Chlorocebus sabaeus ACACA Acetyl-CoA carboxylase alpha

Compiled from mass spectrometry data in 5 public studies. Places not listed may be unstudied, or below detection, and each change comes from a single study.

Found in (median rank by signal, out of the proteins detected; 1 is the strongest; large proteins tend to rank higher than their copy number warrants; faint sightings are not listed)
* Vero E6 cells — #340 of 5100 (2 studies, 130 to 540)
* Vero E6 cells (Chlorocebus sabaeus with Severe acute respiratory syndrome coronavirus 2) — #480 of 4300 (4 studies, 140 to 990)
* COS-7 cells — #1900 of 7900 (1 study)